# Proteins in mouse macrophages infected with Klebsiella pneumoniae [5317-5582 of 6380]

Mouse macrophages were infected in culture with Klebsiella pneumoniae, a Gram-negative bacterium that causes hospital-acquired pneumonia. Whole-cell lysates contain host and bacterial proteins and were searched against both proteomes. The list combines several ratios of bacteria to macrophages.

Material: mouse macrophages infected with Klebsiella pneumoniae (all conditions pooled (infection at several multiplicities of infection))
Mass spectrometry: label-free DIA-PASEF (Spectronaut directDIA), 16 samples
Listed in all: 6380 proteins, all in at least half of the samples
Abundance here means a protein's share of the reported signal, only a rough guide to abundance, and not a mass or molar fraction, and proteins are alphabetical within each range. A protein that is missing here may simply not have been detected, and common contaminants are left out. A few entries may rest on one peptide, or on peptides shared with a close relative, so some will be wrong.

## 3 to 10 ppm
2900026A02Rik (RIKEN cDNA 2900026A02 gene) [A0A1B0GR85]
Abcc4 (ATP-binding cassette sub-family C member 4) [E9Q236]
Abhd5 (1-acylglycerol-3-phosphate O-acyltransferase ABHD5) [Q9DBL9]
Actr6 (Actin-related protein 6) [Q9D864]
Adar (Double-stranded RNA-specific adenosine deaminase) [Q99MU3]
Adat1 (tRNA-specific adenosine deaminase 1) [Q9JHI2]
Adgre5 (Adhesion G protein-coupled receptor E5) [Q9Z0M6]
Adh7 (All-trans-retinol dehydrogenase [NAD(+)] ADH7) [Q64437]
Akap13 (A-kinase anchor protein 13) [E9Q394]
Aldh5a1 (Succinate-semialdehyde dehydrogenase, mitochondrial) [Q8BWF0]
Alg13 (UDP-N-acetylglucosamine transferase subunit ALG13) [Q9D8C3]
Ammecr1l (AMMECR1-like protein) [Q8JZZ6]
Ankle1 (Ankyrin repeat and LEM domain-containing protein 1) [A8VU90]
Ankmy2 (Ankyrin repeat and MYND domain-containing protein 2) [Q3TPE9]
Ankrd28 (Serine/threonine-protein phosphatase 6 regulatory ankyrin repeat subunit A) [Q505D1]
Ankrd39 (Ankyrin repeat domain-containing protein 39) [Q9D2X0]
Antkmt (Adenine nucleotide translocase lysine N-methyltransferase) [Q501J2]
Ap4e1 (AP-4 complex subunit epsilon-1) [Q80V94]
Arhgap5 (Rho GTPase-activating protein 5) [P97393]
Arid4b (AT-rich interactive domain-containing protein 4B) [A2CG63]
Atf3 (Cyclic AMP-dependent transcription factor ATF-3) [Q60765]
Basp1 (Brain acid soluble protein 1) [Q91XV3]
Bbc3 (Bcl-2-binding component 3) [Q99ML1]
Bptf (Bromodomain PHD finger transcription factor) [A2A654]
Brd7 (Bromodomain-containing protein 7) [O88665]
Camsap1 (Calmodulin-regulated spectrin-associated protein 1) [A2AHC3]
Cask (Peripheral plasma membrane protein CASK) [O70589]
Cbll1 (E3 ubiquitin-protein ligase Hakai) [Q9JIY2]
Ccdc117 (Coiled-coil domain-containing protein 117) [Q6PB51]
Ccdc6 (Coiled-coil domain-containing protein 6) [D3YZP9]
Ccm2 (Cerebral cavernous malformations protein 2 homolog) [Q8K2Y9]
Ccnd1 (G1/S-specific cyclin-D1) [P25322]
Cdca7l (Cell division cycle-associated 7-like protein) [Q922M5]
Cdt1 (DNA replication factor Cdt1) [Q8R4E9]
Cenpe (Centromere-associated protein E) [Q6RT24]
Cep85 (Centrosomal protein of 85 kDa) [Q8BMK0]
Clcn3 (H(+)/Cl(-) exchange transporter 3) [P51791]
Clptm1l (Lipid scramblase CLPTM1L) [Q8BXA5]
Cmip (C-Maf-inducing protein) [Q9D486]
Cnot7 (CCR4-NOT transcription complex subunit 7) [Q60809]
Coq3 (Ubiquinone biosynthesis O-methyltransferase, mitochondrial) [Q8BMS4]
Cox6b2 (Cytochrome c oxidase subunit 6B1) [S4R1N0]
Crmp1 (Dihydropyrimidinase-related protein 1) [P97427]
crr (PTS system glucose-specific EIIA component) [A6TC53] from Klebsiella pneumoniae
Csnk1g3 (Casein kinase I isoform gamma-3) [Q8C4X2]
Cyria (CYFIP-related Rac1 interactor A) [Q8BHZ0]
Dcaf1 (DDB1- and CUL4-associated factor 1) [Q80TR8]
Dcaf5 (DDB1- and CUL4-associated factor 5) [Q80T85]
Dcp1a (mRNA-decapping enzyme 1A) [Q91YD3]
Ddx50 (ATP-dependent RNA helicase DDX50) [Q99MJ9]
Derpc (Decreased expression in renal and prostate cancer protein) [P0CG14]
Dhcr24 (Delta(24)-sterol reductase) [Q8VCH6]
Dock4 (Dedicator of cytokinesis protein 4) [P59764]
Dpp8 (Dipeptidyl peptidase 8) [Q80YA7]
Drosha (Ribonuclease 3) [Q5HZJ0]
Dync1i2 (Cytoplasmic dynein 1 intermediate chain 2) [O88487]
Dync2h1 (Cytoplasmic dynein 2 heavy chain 1) [Q45VK7]
Ecd (Protein ecdysoneless homolog) [Q9CS74]
Edem3 (ER degradation-enhancing alpha-mannosidase-like protein 3) [Q2HXL6]
Elof1 (Transcription elongation factor 1 homolog) [P60003]
Emc10 (ER membrane protein complex subunit 10) [Q3TAS6]
envZ (Sensor histidine kinase EnvZ) [A6TF27] from Klebsiella pneumoniae
Ep400 (E1A-binding protein p400) [Q8CHI8]
Eya3 (Protein phosphatase EYA3) [P97480]
Faap100 (Fanconi anemia core complex-associated protein 100) [A2ACJ2]
Fabp7 (Fatty acid-binding protein, brain) [P51880]
Fam185a (Protein FAM185A) [Q7TPD2]
Fam76a (Protein FAM76A) [Q922G2]
Fancg (Fanconi anemia group G protein homolog) [Q9EQR6]
Fbh1 (F-box DNA helicase 1) [Q8K2I9]
Fbxo7 (F-box only protein 7) [Q3U7U3]
Flad1 (FAD synthase) [Q8R123]
Fmc1 (Protein FMC1 homolog) [Q9CR13]
Fut11 (GDP-fucose protein O-fucosyltransferase 4) [Q8BHC9]
Gabarapl1 (Gamma-aminobutyric acid receptor-associated protein-like 1) [Q8R3R8]
galF (UTP--glucose-1-phosphate uridylyltransferase) [A6TBG2] from Klebsiella pneumoniae
Gbe1 (1,4-alpha-glucan-branching enzyme) [Q9D6Y9]
Gcfc2 (Intron Large complex component GCFC2) [Q8BKT3]
Glce (D-glucuronyl C5-epimerase) [Q9EPS3]
Gngt2 (Guanine nucleotide-binding protein G(I)/G(S)/G(O) subunit gamma-T2) [Q61017]
Golga1 (Golgin subfamily A member 1) [Q9CW79]
Golph3l (Golgi phosphoprotein 3-like) [Q8R088]
Gpr89 (Golgi pH regulator) [Q8BS95]
Gpt (Alanine aminotransferase 1) [Q8QZR5]
groEL (Chaperonin GroEL) [A6TH53] from Klebsiella pneumoniae
Gspt2 (Eukaryotic peptide chain release factor GTP-binding subunit ERF3B) [Q149F3]
Gtpbp2 (GTP-binding protein 2) [Q3UJK4]
H2ac4/H2ac6/H2ac7/… (Histone H2A type 1-B) [C0HKE1]
Hacl1 (2-hydroxyacyl-CoA lyase 1) [Q9QXE0]
Haus3 (HAUS augmin-like complex subunit 3) [Q8QZX2]
Hdhd2 (Haloacid dehalogenase-like hydrolase domain-containing protein 2) [Q3UGR5]
Helz (Probable helicase with zinc finger domain) [Q6DFV5]
Hhip (Hedgehog-interacting protein) [Q7TN16]
Hikeshi (Protein Hikeshi) [Q9DD02]
Hmg20a (High mobility group protein 20A) [Q9DC33]
Hook2 (Protein Hook homolog 2) [Q7TMK6]
Hps3 (BLOC-2 complex member HPS3) [Q91VB4]
Hscb (Iron-sulfur cluster co-chaperone protein HscB) [Q8K3A0]
Hycc1 (Hyccin) [Q6P9N1]
Id3 (DNA-binding protein inhibitor ID-3) [P41133]
Ifih1 (Interferon-induced helicase C domain-containing protein 1) [Q8R5F7]
Ift172 (Intraflagellar transport protein 172 homolog) [Q6VH22]
Igsf6 (Immunoglobulin superfamily member 6) [P0C6B7]
Il16 (Pro-interleukin-16) [O54824]
Inpp5b (Type II inositol 1,4,5-trisphosphate 5-phosphatase) [Q8K337]
Ipo13 (Importin-13) [Q8K0C1]
Irf2 (Interferon regulatory factor 2) [P23906]
Itfg1 (T-cell immunomodulatory protein) [Q99KW9]
Itpkb (Kinase) [B2RXC2]
Jade3 (Protein Jade-3) [Q6IE82]
Kat5 (Histone acetyltransferase KAT5) [Q8CHK4]
Kcmf1 (E3 ubiquitin-protein ligase KCMF1) [Q80UY2]
Kcnab1 (Voltage-gated potassium channel subunit beta-1) [P63143]
Kdm5a (Lysine-specific demethylase 5A) [Q3UXZ9]
Kifbp (KIF-binding protein) [Q6ZPU9]
Kmt2b (Histone-lysine N-methyltransferase 2B) [O08550]
KPN_01544 (Small-conductance mechanosensitive channel) [A6T8Q4] from Klebsiella pneumoniae
Lage3 (EKC/KEOPS complex subunit Lage3) [Q9CR70]
Lamc1 (Laminin subunit gamma-1) [F8VQJ3]
Lin54 (Protein lin-54 homolog) [Q571G4]
Llph (Protein LLP homolog) [Q9D945]
Lpin1 (Phosphatidate phosphatase LPIN1) [Q91ZP3]
Lrrc8a (Volume-regulated anion channel subunit LRRC8A) [Q80WG5]
Lrsam1 (E3 ubiquitin-protein ligase LRSAM1) [Q80ZI6]
Lyrm2 (LYR motif-containing protein 2) [Q8R033]
Macir (Macrophage immunometabolism regulator) [Q8VEB3]
Map3k2 (Mitogen-activated protein kinase kinase kinase 2) [Q61083]
Mapk15 (Mitogen-activated protein kinase 15) [Q80Y86]
Marf1 (Meiosis regulator and mRNA stability factor 1) [Q8BJ34]
Mbd1 (Methyl-CpG-binding domain protein 1) [Q9Z2E2]
Mcee (Methylmalonyl-CoA epimerase, mitochondrial) [Q9D1I5]
Mcm10 (Protein MCM10 homolog) [Q0VBD2]
Mcoln2 (Mucolipin-2) [Q8K595]
Med8 (Mediator of RNA polymerase II transcription subunit 8) [Q9D7W5]
Med9 (Mediator of RNA polymerase II transcription subunit 9) [Q8VCS6]
Mfn2 (Mitofusin-2) [Q80U63]
Mios (GATOR2 complex protein MIOS) [Q8VE19]
Mis18a (Protein Mis18-alpha) [Q9CZJ6]
Mrpl30 (Large ribosomal subunit protein uL30m) [Q9D7N6]
Mrpl57 (Large ribosomal subunit protein mL63) [Q9CQF8]
mt-Nd3 (NADH-ubiquinone oxidoreductase chain 3) [P03899]
Mtnd4 (NADH-ubiquinone oxidoreductase chain 4) [P03911]
Myo19 (Unconventional myosin-XIX) [Q5SV80]
Nab1 (NGFI-A-binding protein 1) [Q61122]
Nav1 (Neuron navigator 1) [Q8CH77]
Nbas (Neuroblastoma amplified sequence) [E9Q411]
Ncapd3 (Condensin-2 complex subunit D3) [Q6ZQK0]
Nckipsd (NCK-interacting protein with SH3 domain) [Q9ESJ4]
Ncoa6 (Nuclear receptor coactivator 6) [Q5XJV5]
Ndor1 (NADPH-dependent diflavin oxidoreductase 1) [A2AI05]
Ndufb6 (NADH dehydrogenase [ubiquinone] 1 beta subcomplex subunit 6) [Q3UIU2]
Neurl2 (Neuralized E3 ubiquitin protein ligase 2) [A2A5J5]
Nthl1 (Endonuclease III-like protein 1) [O35980]
Nudt19 (Acyl-coenzyme A diphosphatase NUDT19) [P11930]
Nudt8 (Mitochondrial coenzyme A diphosphatase NUDT8) [Q9CR24]
Osbpl7 (Oxysterol-binding protein) [A2A716]
Otud5 (OTU domain-containing protein 5) [Q3U2S4]
Pacc1 (Proton-activated chloride channel) [Q9D771]
Pank3 (Pantothenate kinase 3) [Q8R2W9]
Pde2a (cGMP-dependent 3',5'-cyclic phosphodiesterase) [Q922S4]
Pdzd11 (PDZ domain-containing protein 11) [Q9CZG9]
Phaf1 (Phagosome assembly factor 1) [Q922R1]
Phka2 (Phosphorylase b kinase regulatory subunit alpha, liver isoform) [Q8BWJ3]
Pign (GPI ethanolamine phosphate transferase 1) [Q9R1S3]
Pirb (Paired immunoglobulin-like receptor B) [P97484]
Pkp4 (Plakophilin-4) [Q68FH0]
Plcg1 (1-phosphatidylinositol 4,5-bisphosphate phosphodiesterase gamma-1) [Q62077]
Plekhm2 (Pleckstrin homology domain-containing family M member 2) [Q80TQ5]
Pphln1 (Periphilin-1) [Q8K2H1]
Ppp1r12c (Protein phosphatase 1 regulatory subunit 12C) [Q3UMT1]
Ppp1r14b (Protein phosphatase 1 regulatory subunit 14B) [Q62084]
Ppp6r1 (Serine/threonine-protein phosphatase 6 regulatory subunit 1) [Q7TSI3]
Prkar2b (cAMP-dependent protein kinase type II-beta regulatory subunit) [P31324]
Ptar1 (Protein prenyltransferase alpha subunit repeat containing 1) [A0A494B9V8]
Ptdss1 (Phosphatidylserine synthase 1) [Q99LH2]
Ptpmt1 (Phosphatidylglycerophosphatase and protein-tyrosine phosphatase 1) [Q66GT5]
Ptpro (Receptor-type tyrosine-protein phosphatase O) [E9Q612]
Q8C708 (Transmembrane protein C16orf54 homolog)
Qser1 (Glutamine and serine-rich protein 1) [A0A338P6K9]
Rab12 (Ras-related protein Rab-12) [P35283]
Rab13 (Ras-related protein Rab-13) [Q9DD03]
Rad1 (Cell cycle checkpoint protein RAD1) [Q9QWZ1]
Rad18 (E3 ubiquitin-protein ligase RAD18) [Q9QXK2]
Rasal1 (RasGAP-activating-like protein 1) [Q9Z268]
Rce1 (CAAX prenyl protease 2) [P57791]
Rchy1 (RING finger and CHY zinc finger domain-containing protein 1) [Q9CR50]
Retreg3 (Reticulophagy regulator 3) [Q9CQV4]
Ric1 (Guanine nucleotide exchange factor subunit RIC1) [Q69ZJ7]
Rnf31 (E3 ubiquitin-protein ligase RNF31) [Q924T7]
rplF (Large ribosomal subunit protein uL6) [A6TEV7] from Klebsiella pneumoniae
rplK (Large ribosomal subunit protein uL11) [A6TGN5] from Klebsiella pneumoniae
Rps6kb2 (Ribosomal protein S6 kinase beta-2) [Q9Z1M4]
rpsE (Small ribosomal subunit protein uS5) [A6TEV5] from Klebsiella pneumoniae
Rsbn1l (Round spermatid basic protein 1-like) [A0A0G2JEI9]
Rttn (Rotatin) [Q8R4Y8]
Runx2 (Runt-related transcription factor 2) [Q08775]
Sec11c (Signal peptidase complex catalytic subunit SEC11C) [Q9D8V7]
Selenof (Selenoprotein F) [Q9ERR7]
Shq1 (Protein SHQ1 homolog) [Q7TMX5]
Sirt5 (NAD-dependent protein deacylase sirtuin-5, mitochondrial) [Q8K2C6]
Slc25a17 (Peroxisomal membrane protein PMP34) [O70579]
Slc30a7 (Zinc transporter 7) [Q9JKN1]
Slc44a2 (Choline transporter-like protein 2) [Q8BY89]
Slfn4 (Schlafen 4) [Q3UV66]
Slfn5 (Schlafen family member 5) [Q8CBA2]
Sorcs1 (VPS10 domain-containing receptor SorCS1) [Q9JLC4]
Sowahc (Ankyrin repeat domain-containing protein SOWAHC) [Q8C0J6]
Sp140 (Sp140 nuclear body protein) [Q6NSQ5]
Spg11 (Spatacsin) [Q3UHA3]
Stk17b (Serine/threonine-protein kinase 17B) [Q8BG48]
Stk26 (Serine/threonine-protein kinase 26) [Q99JT2]
Stx2 (Syntaxin-2) [Q00262]
Suv39h2 (Histone-lysine N-methyltransferase SUV39H2) [Q9EQQ0]
Syvn1 (E3 ubiquitin-protein ligase synoviolin) [Q9DBY1]
Tab2 (TGF-beta-activated kinase 1 and MAP3K7-binding protein 2) [Q99K90]
Taf3 (Transcription initiation factor TFIID subunit 3) [Q5HZG4]
Tapt1 (Transmembrane anterior posterior transformation protein 1) [Q4VBD2]
Tasor (Protein TASOR) [Q69ZR9]
Tbc1d2 (TBC1 domain family member 2A) [B1AVH7]
Tbc1d25 (TBC1 domain family member 25) [A1A5B6]
Tbc1d31 (TBC1 domain family member 31) [Q6NXY1]
Tbc1d7 (TBC1 domain family member 7) [Q9D0K0]
Tbpl1 (TATA box-binding protein-like 1) [P62340]
Tdp2 (Tyrosyl-DNA phosphodiesterase 2) [Q9JJX7]
Tent2 (Poly(A) RNA polymerase GLD2) [Q91YI6]
Tent4a (Terminal nucleotidyltransferase 4A) [Q6PB75]
Tfap4 (Activator protein 4) [Q9JIZ5]
Thbs1 (Thrombospondin-1) [P35441]
Thnsl1 (Threonine synthase-like 1) [Q8BH55]
Tjap1 (Tight junction-associated protein 1) [Q9DCD5]
Tmed3 (Transmembrane emp24 domain-containing protein 3) [Q78IS1]
Tmem129 (E3 ubiquitin-protein ligase TM129) [Q8K304]
Tmt1a3 (Thiol methyltransferase 1A3) [G3X9G9]
Tonsl (Tonsoku-like protein) [Q6NZL6]
Traf2 (TNF receptor-associated factor 2) [P39429]
Trim65 (E3 ubiquitin-protein ligase TRIM65) [Q8BFW4]
Trio (Triple functional domain protein) [Q0KL02]
Trmt10a (tRNA methyltransferase 10 homolog A) [Q8C1Z8]
Trmt2b (tRNA (uracil-5-)-methyltransferase homolog B) [Q8BQJ6]
Trpc4ap (Short transient receptor potential channel 4-associated protein) [Q9JLV2]
Trpm7 (Transient receptor potential cation channel subfamily M member 7) [Q923J1]
Tssc4 (U5 small nuclear ribonucleoprotein TSSC4) [Q9JHE7]
Tti1 (TELO2-interacting protein 1 homolog) [Q91V83]
Tti2 (TELO2-interacting protein 2) [Q8BGV4]
Tyw3 (tRNA wybutosine-synthesizing protein 3 homolog) [Q8BSA9]
Ube2j2 (Ubiquitin-conjugating enzyme E2 J2) [Q6P073]
Ubn1 (Ubinuclein-1) [Q4G0F8]
Uck1 (Uridine-cytidine kinase 1) [P52623]
Usp3 (Ubiquitin carboxyl-terminal hydrolase 3) [Q91W36]
Utp23 (rRNA-processing protein UTP23 homolog) [Q9CX11]
Vps28 (Vacuolar protein sorting-associated protein 28 homolog) [Q9D1C8]
Wdr44 (WD repeat-containing protein 44) [Q6NVE8]
Wdr83 (WD repeat domain-containing protein 83) [Q9DAJ4]
Xiap (E3 ubiquitin-protein ligase XIAP) [Q60989]
Xpa (DNA repair protein complementing XP-A cells homolog) [Q64267]
Yeats2 (YEATS domain-containing protein 2) [Q3TUF7]
Zbtb1 (Zinc finger and BTB domain-containing protein 1) [Q91VL9]
Zdhhc5 (Palmitoyltransferase ZDHHC5) [Q8VDZ4]
Zfyve1 (Zinc finger FYVE domain-containing protein 1) [Q810J8]
Zfyve26 (Zinc finger FYVE domain-containing protein 26) [Q5DU37]
Zmat3 (Zinc finger matrin-type protein 3) [O54836]
Znf428 (Zinc finger protein 428) [Q8C1M2]
Znf598 (E3 ubiquitin-protein ligase ZNF598) [Q80YR4]
Znf787 (Zinc finger protein 787) [Q8BIF9]
Zscan21 (Zinc finger and SCAN domain-containing protein 21) [Q07231]
Zwint (Outer kinetochore KNL1 complex subunit ZWINT) [Q9CQU5]